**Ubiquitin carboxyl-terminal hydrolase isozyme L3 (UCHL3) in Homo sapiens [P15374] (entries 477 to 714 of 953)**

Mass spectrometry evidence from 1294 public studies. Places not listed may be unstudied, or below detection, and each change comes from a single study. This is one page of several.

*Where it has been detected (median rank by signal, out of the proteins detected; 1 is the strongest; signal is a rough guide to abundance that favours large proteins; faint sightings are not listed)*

- AC16 cells — no. 2100 of 6500 (2 studies, 2000 to 2100)
- H1299 cells — no. 2000 of 5900 (2 studies, 1900 to 2000)
- dermal microvascular endothelial cells — no. 2100 of 6700 (2 studies, 1900 to 2300)
- high-grade glioma — no. 1500 of 3500 (2 studies, 1000 to 2000)
- conventional CD4+ T cells — no. 1400 of 3000 (1 study)
- gingival fibroblasts (Homo sapiens with Human alphaherpesvirus 1) — no. 1800 of 5200 (1 study)
- peripheral blood AML blasts — no. 1900 of 5500 (1 study)
- gastric cancer cell lines — no. 2200 of 7500 (1 study)
- thyroid — no. 1200 of 2000 (2 studies, 880 to 1500)
- 293T cells (Homo sapiens with Severe acute respiratory syndrome coronavirus 2) — no. 2200 of 7600 (1 study)
- H9 embryonic stem cells — no. 1700 of 4600 (1 study)
- TT cells — no. 2300 of 8100 (1 study)
- BT-20 cells — no. 2000 of 6000 (2 studies, 1200 to 2900)
- HEK293A cells — no. 1700 of 4400 (1 study)
- monocyte-derived mature dendritic cells (Homo sapiens with Human alphaherpesvirus 2) — no. 1600 of 3900 (1 study)
- NCI-H2030 cells — no. 2000 of 5600 (2 studies, 1600 to 2300)
- macrophages — no. 1600 of 3600 (2 studies, 1400 to 1700)
- ABC-1 cells — no. 1500 of 3300 (1 study)
- bone marrow mesenchymal stem cells — no. 1700 of 4000 (3 studies, 560 to 4100)
- cultured cancer cells — no. 2400 of 8300 (1 study)
- breast tumor — no. 1600 of 3700 (6 studies, 1000 to 2200)
- HFF-1 cells (Homo sapiens with Human betaherpesvirus 5) — no. 1900 of 5100 (1 study)
- 786-O cells — no. 1200 of 2200 (1 study)
- MCF-7 cells — no. 1800 of 4600 (29 studies, middle half 1400 to 2300)
- HK-2 cells — no. 1800 of 4600 (2 studies, 1600 to 2000)
- lung tumor — no. 1800 of 4700 (5 studies, 1400 to 3000)
- lymph node — no. 1200 of 2000 (1 study)
- Calu-3 cells — no. 2300 of 7400 (2 studies, 2100 to 2400)
- naive pluripotent stem cells — no. 1700 of 4300 (1 study)
- temporal cortex — no. 1800 of 4800 (2 studies, 1400 to 2300)
- adipose-derived stem cells — no. 1500 of 3100 (1 study)
- induced regulatory T cells — no. 1600 of 3500 (1 study)
- teratoma — no. 1600 of 3400 (1 study)
- HCT116 cells — no. 1900 of 5400 (30 studies, middle half 1600 to 2200)
- EA.hy926 cells — no. 2400 of 7900 (2 studies, 1700 to 3000)
- circulating osteoprogenitor cells — no. 1400 of 2900 (1 study)
- ascending colon — no. 1300 of 2300 (1 study)
- medulloblastoma — no. 2300 of 7700 (2 studies, 1700 to 3000)
- Caki-2 cells — no. 1500 of 3300 (1 study)
- thrombus — no. 1100 of 1800 (2 studies, 750 to 1500)
- brain — no. 1900 of 5100 (3 studies, 1400 to 2200)
- epidermal keratinocytes — no. 1400 of 2600 (2 studies, 880 to 1800)
- hepatocyte-like cells — no. 1500 of 3300 (1 study)
- ARPE-19 cells — no. 2200 of 6600 (2 studies, 1800 to 2600)
- colon submucosa/wall — no. 1500 of 3000 (1 study)
- pluripotent stem cells — no. 2000 of 5600 (1 study)
- H1792 cells — no. 1500 of 2900 (1 study)
- RMG-1 cells — no. 1400 of 2500 (1 study)
- Huh7 cells (Homo sapiens with Severe acute respiratory syndrome coronavirus 2) — no. 2100 of 5900 (2 studies, 1500 to 2700)
- iPSC-derived astrocytes (Homo sapiens with JC polyomavirus) — no. 2400 of 7600 (1 study)
- pancreatic cancer cells — no. 2300 of 7000 (2 studies, 1700 to 2900)
- neural stem cell spheroids — no. 1400 of 2600 (1 study)
- placenta barrier model — no. 2300 of 7000 (1 study)
- sensorimotor cortex — no. 1600 of 3200 (1 study)
- bone marrow leukemic blasts — no. 1300 of 2200 (1 study)
- umbilical cord blood — no. 1300 of 2200 (1 study)
- glioma stem cells — no. 2300 of 7000 (3 studies, 1800 to 3100)
- U2OS cells — no. 1900 of 4800 (18 studies, middle half 1400 to 2200)
- BEAS-2B cells — no. 2000 of 5100 (2 studies, 790 to 3200)
- NIH:OVCAR-3 cells — no. 1900 of 4900 (1 study)
- RD cells — no. 2400 of 7700 (2 studies, 2300 to 2600)
- CD8+ CAR-T cells — no. 2200 of 6400 (1 study)
- premotor cortex — no. 1700 of 3700 (1 study)
- T24 cells — no. 1500 of 3000 (3 studies, 1100 to 1900)
- embryonic stem cells — no. 2500 of 8100 (4 studies, 1600 to 3700)
- NCI-H292 cells — no. 1300 of 2000 (1 study)
- stem cell-derived cardiomyocyte aggregates — no. 1800 of 4000 (1 study)
- prefrontal cortex — no. 2600 of 8500 (1 study)
- cerebral cortex — no. 2100 of 5500 (4 studies, 1900 to 3800)
- UM-UC-3 cells — no. 1800 of 4100 (2 studies, 1500 to 2100)
- kidney tubulointerstitium — no. 2300 of 6800 (1 study)
- BT-549 cells — no. 2200 of 5900 (4 studies, 1300 to 3600)
- infected red blood cells (Plasmodium falciparum with Homo sapiens) — no. 1200 of 1900 (1 study)
- TEX cells — no. 2300 of 6800 (1 study)
- Huh7 cells (Homo sapiens with Dengue virus) — no. 1200 of 1800 (1 study)
- MDA-MB-415 cells — no. 1800 of 4000 (1 study)
- breast cell lines — no. 1400 of 2300 (1 study)
- dentate gyrus — no. 2000 of 4900 (1 study)
- mature monocyte-derived dendritic cells (Homo sapiens with human herpesvirus 2) — no. 1800 of 3800 (1 study)
- HMC3 cells — no. 2600 of 8100 (2 studies, 1100 to 4000)
- KBM-7 cells — no. 2500 of 7500 (1 study)
- VCaP cells — no. 2300 of 6300 (2 studies, 1900 to 2600)
- PL45 cells — no. 1400 of 2500 (1 study)
- cortical neurons — no. 1300 of 2200 (1 study)
- heart — no. 1700 of 3500 (4 studies, 890 to 2000)
- HFFF-TERT fibroblasts (Homo sapiens with Human betaherpesvirus 5) — no. 2400 of 7000 (2 studies, 1400 to 3400)
- cytotrophoblast progenitor cells — no. 1600 of 2900 (1 study)
- neuroblastoma cells — no. 1800 of 3800 (1 study)
- peripheral blood leukemia cells — no. 2200 of 5600 (3 studies, 2100 to 2200)
- MRC-5 cells (Homo sapiens with Simian adenovirus Y25 with Severe acute respiratory syndrome coronavirus 2) — no. 2200 of 5900 (1 study)
- cerebral organoids — no. 2300 of 6100 (7 studies, 1300 to 2700)
- monocytes — no. 1600 of 3000 (3 studies, 1300 to 1800)
- kidney — no. 1600 of 3200 (5 studies, 740 to 3100)
- adipocytes — no. 1800 of 3700 (2 studies, 1700 to 1800)
- MIA PaCa-2 cells — no. 2100 of 5200 (11 studies, middle half 1200 to 2500)
- A549 cells (Homo sapiens with Severe acute respiratory syndrome coronavirus 2) — no. 2000 of 4500 (3 studies, 1600 to 2700)
- infrarenal aorta — no. 1400 of 2300 (1 study)
- intestine — no. 1400 of 2200 (1 study)
- myotubes — no. 1500 of 2500 (3 studies, 1100 to 2500)
- neuroepithelial stem cells — no. 1700 of 3200 (1 study)
- blood platelets — no. 1300 of 1900 (1 study)
- CD8+ T cells — no. 1600 of 2800 (2 studies, 1300 to 1900)
- monocytes (Homo sapiens with Zika virus) — no. 1600 of 2800 (1 study)
- peripheral blood mononuclear cells — no. 2300 of 5900 (5 studies, 1000 to 4000)
- pluripotent stem cell-derived neurons — no. 1900 of 4100 (1 study)
- hESC-derived organoids — no. 2500 of 7200 (1 study)
- pancreatic tumor epithelium — no. 1700 of 3200 (1 study)
- Huh7 cells (Homo sapiens with MERS coronavirus) — no. 2500 of 6900 (1 study)
- monocyte-derived dendritic cells — no. 1400 of 2100 (1 study)
- cancer-associated fibroblasts — no. 2500 of 6700 (2 studies, 2300 to 2600)
- amnion — no. 1400 of 2100 (1 study)
- SU-DIPGXIII cells — no. 1500 of 2600 (1 study)
- NCI-H1568 cells — no. 2600 of 7200 (1 study)
- platelets — no. 1800 of 3500 (5 studies, 1200 to 2400)
- H1944 cells — no. 1600 of 2700 (1 study)
- Hep3B2.1-7 cells — no. 2500 of 6600 (1 study)
- spleen — no. 1700 of 3200 (1 study)
- foreskin fibroblasts — no. 1700 of 3000 (3 studies, 1400 to 2000)
- HepaRG cells — no. 1500 of 2400 (1 study)
- mitral valve — no. 1700 of 3000 (1 study)
- motor cortex — no. 1700 of 3000 (1 study)
- frontal cortex — no. 2300 of 5500 (2 studies, 2100 to 2500)
- cortical organoids — no. 2200 of 4900 (4 studies, 1700 to 2300)
- GP2d cells — no. 2500 of 6200 (1 study)
- frontal lobe — no. 1700 of 3000 (1 study)
- CD4+CCR6+ T cells — no. 2200 of 5000 (1 study)
- CD3+ T cells — no. 1800 of 3100 (1 study)
- skull — no. 2300 of 5100 (1 study)
- bronchoalveolar lavage fluid — no. 1800 of 3200 (2 studies, 1000 to 2600)
- H226 cells — no. 1800 of 3100 (1 study)
- olfactory neuroepithelial cells — no. 1700 of 2900 (1 study)
- WPMY-1 cells — no. 1800 of 3100 (1 study)
- 2102Ep cells — no. 1800 of 3200 (1 study)
- BT40 cells — no. 2200 of 4600 (1 study)
- lung adenocarcinoma cells — no. 2700 of 7100 (2 studies, 1500 to 3900)
- SKOV3-IP1 cells — no. 2600 of 6300 (1 study)
- aortic valve — no. 2000 of 3800 (1 study)
- COR-L24 cells — no. 3000 of 8500 (1 study)
- iPSC-derived neurons — no. 2600 of 6800 (6 studies, 1400 to 4300)
- brainstem organoids — no. 1800 of 3000 (1 study)
- MEL202 R625G-DEG cells — no. 2900 of 7900 (1 study)
- MUTZ-3 cells — no. 2100 of 4200 (1 study)
- IMR-32 cells — no. 1800 of 3200 (1 study)
- Hs 578T cells — no. 2400 of 5600 (2 studies, 1000 to 3800)
- fibroblasts (Homo sapiens with Murine respirovirus) — no. 2800 of 7300 (1 study)
- chronic lymphocytic leukemia cells — no. 2100 of 4000 (2 studies, 2000 to 2200)
- dermal lymphatic endothelial cells — no. 2200 of 4600 (1 study)
- CD8+ T cell clones — no. 1700 of 2800 (1 study)
- NCI-H838 cells — no. 1800 of 3100 (1 study)
- NCI-H23 cells — no. 2500 of 6100 (2 studies, 1800 to 3300)
- tumor pericytes — no. 2400 of 5600 (1 study)
- NUGC cells — no. 1600 of 2200 (1 study)
- interventricular septum — no. 2400 of 5400 (1 study)
- amniotic fluid cells — no. 1700 of 2700 (1 study)
- CuFi-5 cells — no. 2000 of 3700 (1 study)
- differentiated neural progenitor cells — no. 2500 of 5900 (1 study)
- HFFF2 cells — no. 2700 of 6700 (1 study)
- VL-17A cells — no. 2600 of 6100 (1 study)
- MFM223 and MDA-MB-231 cells — no. 2800 of 6900 (1 study)
- bone marrow plasma cells — no. 2300 of 4900 (2 studies, 2200 to 2500)
- fibroblasts — no. 2700 of 6800 (5 studies, 1600 to 3800)
- medulloblastoma tumor — no. 3000 of 8300 (1 study)
- astrocytes (Homo sapiens with Severe acute respiratory syndrome coronavirus 2) — no. 2500 of 5600 (1 study)
- cancer cell lines — no. 2800 of 6900 (2 studies, 2200 to 3400)
- tumor — no. 2700 of 6200 (1 study)
- kidney organoids — no. 2100 of 3800 (2 studies, 1500 to 2700)
- anus — no. 1700 of 2600 (1 study)
- small airway — no. 1800 of 2600 (1 study)
- DAOY cells — no. 2700 of 5900 (2 studies, 1600 to 3800)
- Purkinje cells — no. 2000 of 3400 (1 study)
- HK-2 cells (Homo sapiens with Severe acute respiratory syndrome coronavirus 2) — no. 2300 of 4300 (1 study)
- melanoma tumor — no. 1800 of 2700 (1 study)
- HFFF2 cells (Homo sapiens with Human betaherpesvirus 5) — no. 2900 of 6800 (1 study)
- Burkitt lymphoma tumor — no. 2500 of 4900 (1 study)
- SeAx cells — no. 2100 of 3500 (1 study)
- brainstem — no. 2300 of 4000 (1 study)
- SK-MEL-2 cells — no. 2900 of 6600 (1 study)
- glioblastoma tumor — no. 2000 of 3100 (1 study)
- Tig120 fibroblasts — no. 2100 of 3500 (1 study)
- iPSC-derived podocytes — no. 2100 of 3400 (1 study)
- stem cell-derived cerebral organoids — no. 2700 of 5600 (1 study)
- SH-SY5Y cells — no. 3100 of 7500 (11 studies, middle half 2200 to 4300)
- LGG275 astrocytoma cells — no. 2600 of 5300 (1 study)
- A549-hACE2 cells — no. 3000 of 6700 (1 study)
- A549-hACE2 cells (Homo sapiens with Severe acute respiratory syndrome coronavirus 2) — no. 3000 of 6700 (1 study)
- OE33 cells — no. 2400 of 4600 (2 studies, 1800 to 3100)
- A549 cells (Homo sapiens with Simian adenovirus Y25 with Severe acute respiratory syndrome coronavirus 2) — no. 2900 of 6400 (1 study)
- HEL cells — no. 2700 of 5500 (1 study)
- patient-derived glioblastoma cells — no. 2300 of 4100 (1 study)
- liver sinusoidal endothelial cells — no. 3000 of 6800 (1 study)
- placental villi — no. 2100 of 3200 (1 study)
- placental villi (Homo sapiens with Zika virus) — no. 2100 of 3200 (1 study)
- hippocampus — no. 2400 of 4100 (3 studies, 760 to 2800)
- iPSC-derived cardiac cells — no. 3100 of 6800 (1 study)
- vertebra — no. 2800 of 5700 (1 study)
- T-ALL cells — no. 2600 of 4800 (2 studies, 1300 to 3900)
- right atrial appendage — no. 2400 of 3900 (1 study)
- iPSC-derived neuronal cells — no. 3300 of 7600 (1 study)
- JJN-3 cells — no. 3500 of 8400 (1 study)
- AML cells — no. 2900 of 6000 (3 studies, 1400 to 3100)
- A673 cells — no. 2900 of 5900 (2 studies, 2100 to 3800)
- KCNR cells — no. 3600 of 8700 (1 study)
- ovarian clear cell carcinoma cells — no. 3000 of 6100 (1 study)
- skull bone marrow — no. 2500 of 4300 (1 study)
- KYSE-270 cells — no. 3500 of 8300 (1 study)
- HFFF-TERT fibroblasts — no. 3200 of 6900 (2 studies, 2800 to 3600)
- ovarian carcinoma — no. 2600 of 4400 (1 study)
- B cells — no. 2700 of 4900 (2 studies, 970 to 4500)
- AML blasts — no. 3000 of 5800 (2 studies, 2000 to 3900)
- WM239A cells — no. 3300 of 7200 (1 study)
- Ewing sarcoma cells — no. 3400 of 7300 (1 study)
- HFFF-TERT fibroblasts (Homo sapiens with Vaccinia virus) — no. 3300 of 6900 (2 studies, 2900 to 3700)
- hepatic stellate cells — no. 3200 of 6400 (1 study)
- olfactory mucosa — no. 2300 of 3300 (1 study)
- paraganglioma — no. 2300 of 3500 (1 study)
- astrocytes (Homo sapiens with Human immunodeficiency virus 1 with Severe acute respiratory syndrome coronavirus 2) — no. 3000 of 5600 (1 study)
- retinal pigment epithelium — no. 3400 of 7100 (1 study)
- NB1 cells — no. 3700 of 8300 (2 studies, 2900 to 4500)
- pelvis — no. 3000 of 5400 (1 study)
- Ewing sarcoma xenograft tumors (Homo sapiens with Mus musculus) — no. 3000 of 5600 (1 study)
- carotid atherosclerotic plaque — no. 2800 of 4400 (1 study)
- H4 cells — no. 3000 of 5100 (1 study)
- MAST109 cells — no. 3900 of 8700 (1 study)
- Mast97 cells — no. 3900 of 8700 (1 study)
- A549 cells (Homo sapiens with Human adenovirus C serotype 5) — no. 3200 of 5600 (1 study)
- temporal lobe — no. 2600 of 3800 (1 study)
- THP-1 macrophages (Homo sapiens with Vaccinia virus) — no. 3600 of 7200 (1 study)
- AC16 cells (Homo sapiens with Severe acute respiratory syndrome coronavirus 2) — no. 2800 of 4400 (1 study)
- DKFZ-BT40 cells — no. 3200 of 5600 (1 study)
- SK-N-SH cells (Homo sapiens with Severe acute respiratory syndrome coronavirus 2) — no. 2900 of 4600 (1 study)
- valve interstitial cells — no. 3700 of 7600 (1 study)
- white matter — no. 3100 of 5200 (2 studies, 2000 to 4200)
- iPSC-derived neural cells — no. 3900 of 8300 (1 study)
- D283 Med cells — no. 4200 of 9600 (1 study)
- CD4+ CAR-T cells — no. 3100 of 5100 (1 study)
- MD55A3 cells — no. 3800 of 7700 (1 study)
- KM12 cells — no. 3300 of 5500 (2 studies, 2900 to 3700)
- OV81.2 cells — no. 3800 of 7200 (1 study)